== Arabidopsis thaliana RPL4D – Large ribosomal subunit protein uL4y ==

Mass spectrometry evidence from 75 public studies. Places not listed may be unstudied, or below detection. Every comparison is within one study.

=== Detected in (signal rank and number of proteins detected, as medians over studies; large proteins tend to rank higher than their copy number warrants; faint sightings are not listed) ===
  cell suspension culture | rank 52 of 4800 (1 study)
  embryo | rank 55 of 1900 (1 study)
  mature pollen | rank 180 of 3700 (1 study)
  seedling (Arabidopsis thaliana with Actinacidiphila bryophytorum) | rank 160 of 2400 (1 study)
  seedling (Arabidopsis thaliana with Actinacidiphila cocklensis) | rank 190 of 2400 (1 study)
  root | rank 340 of 5700 (6 studies, 160 to 900)
  dry seed | rank 240 of 2800 (1 study)
  whole plant | rank 350 of 4600 (5 studies, 100 to 450)
  seedling | rank 330 of 3800 (20 studies, middle half 260 to 450)
  seed | rank 490 of 7800 (1 study)
  leaf | rank 340 of 2500 (15 studies, middle half 210 to 520)
  leaf trichomes | rank 230 of 940 (1 study)
  shoot | rank 600 of 4400 (5 studies, 390 to 1500)
  cultured cells | rank 550 of 3500 (3 studies, 320 to 580)
  rosette | rank 530 of 3100 (4 studies, 250 to 820)
  leaf epidermis (Arabidopsis thaliana with Fusarium graminearum) | rank 710 of 3600 (1 study)
  leaf epidermis | rank 990 of 3700 (1 study)

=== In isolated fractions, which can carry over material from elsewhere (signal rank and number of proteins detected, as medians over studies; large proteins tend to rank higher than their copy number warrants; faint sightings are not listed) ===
  inflorescence, nuclei-enriched extract | rank 34 of 3200 (1 study)
  cultured cells, clathrin-coated vesicles | rank 84 of 3400 (1 study)
  leaf, membranes | rank 120 of 2000 (2 studies, 21 to 210)
  leaf, ammonium sulfate fraction | rank 100 of 1300 (1 study)
  root, plasma membrane | rank 340 of 4800 (1 study)
  leaf, Golgi apparatus | rank 160 of 730 (1 study)
  chloroplasts | rank 410 of 3700 (1 study)
  leaf, thylakoid membranes | rank 310 of 2000 (1 study)
  shoot, thylakoids | rank 400 of 2600 (1 study)
  hypocotyl, membranes | rank 270 of 910 (1 study)
  leaf, cell wall | rank 450 of 2300 (1 study)
  cell suspension culture, soluble fraction | rank 1200 of 6000 (1 study)

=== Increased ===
  phosphate vs phosphate-starved [Arabidopsis thaliana suspension cell cultures]: 1.6-fold (n=4)
  72 h white light vs 0 h (etiolated) [whole seedlings of Arabidopsis thaliana Col-0 grown 3 days in the dark]: 1.6-fold (n=3)
  96 h white light vs 0 h (etiolated) [whole seedlings of Arabidopsis thaliana Col-0 grown 3 days in the dark]: 1.6-fold (n=3)
  proUBQ10::sfGFP-MfnG (OMY-producing) vs wild type [shoots of 14-day-old Arabidopsis thaliana seedlings grown on MS Gelzan plates]: 1.5-fold (n=3)

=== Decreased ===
  simultaneous copper and iron deficiency vs control [rosette leaves of hydroponically grown Arabidopsis thaliana Col-0 plants]: 1.7-fold (n=4)
  150 mM NaCl for 2 days vs untreated, in Col-0 [seedlings of Arabidopsis thaliana Col-0]: 2.9-fold (n=3)
  150 mM NaCl for 2 days vs untreated, in bes1-D [seedlings of Arabidopsis thaliana bes1-D mutant]: 3.2-fold (n=3)

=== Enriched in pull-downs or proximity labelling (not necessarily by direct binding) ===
  UV crosslinked vs non-crosslinked oligo(dT) capture [oligo(dT) RNA interactome capture pull-downs from leaves of mature Arabidopsis thaliana Col-0 plants]: 2.5-fold (n=4)
  RPL18 pull-down vs Col-0 control [immunoprecipitates from mitochondria-enriched fractions of Arabidopsis thaliana seedlings]: 62-fold (n=2)
  GFP-AGO1 pull-down vs Col-0 (no GFP) control pull-down, both after 1 h at 37°C [anti-GFP pull-downs from Arabidopsis thaliana seedlings]: 5.7-fold (n=4)
  TML-GFP pull-down vs Col-0 control pull-down [anti-GFP pull-downs from 5-day-old Arabidopsis thaliana seedlings]: 3.4-fold (n=3)
  m7GTP cap pull-down vs blank agarose bead control, mock-inoculated [m7GTP cap pull-downs from whole eif4e1 knockout Arabidopsis thaliana plants vs blank agarose bead pull-downs from whole eif4e1 knockout Arabidopsis thaliana plants]: quantified only in KO mock cap (n=2)